Mycolicibacterium smegmatis MSMEG_6859 Oxidoreductase

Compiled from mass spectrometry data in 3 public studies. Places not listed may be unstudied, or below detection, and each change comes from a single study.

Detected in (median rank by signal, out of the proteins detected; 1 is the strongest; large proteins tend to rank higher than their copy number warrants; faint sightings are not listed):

- cultured cells  no. 140 of 3500 (3 studies, 53 to 1800)

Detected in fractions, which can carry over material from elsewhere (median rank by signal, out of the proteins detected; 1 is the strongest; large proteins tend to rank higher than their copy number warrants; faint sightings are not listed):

- cultured cells, ribosomes  no. 270 of 3100 (1 study)

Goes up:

- zinc-limited vs zinc-replete medium, in Mycolicibacterium smegmatis mc2155 wild-type cultures: quantified only in WT zinc-limited (n=3)

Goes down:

- altRP complement vs ΔaltRP mutant, both zinc-limited, in Mycolicibacterium smegmatis mc2155 altRP deletion mutant complemented with altRP in trans cultures vs Mycolicibacterium smegmatis mc2155 altRP operon deletion mutant cultures: 2.1× (n=3)